## GSH2 (Glutathione synthetase) in Candida albicans

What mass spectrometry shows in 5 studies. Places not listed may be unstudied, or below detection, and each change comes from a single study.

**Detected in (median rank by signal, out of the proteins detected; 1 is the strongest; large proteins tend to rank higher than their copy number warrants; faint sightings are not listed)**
  cultured cells: rank 1200 of 3600 (3 studies, 440 to 1700)
  bone marrow-derived macrophages (Mus musculus with Candida albicans): rank 4000 of 9300 (1 study)

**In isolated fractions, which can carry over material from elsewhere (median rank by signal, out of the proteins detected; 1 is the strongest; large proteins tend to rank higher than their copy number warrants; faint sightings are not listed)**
  cultured cells, mitochondria: rank 410 of 2000 (1 study)

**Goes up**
  Lee medium vs YNB minimal medium [Candida albicans SC5314 cells]: 2.8× (n=4)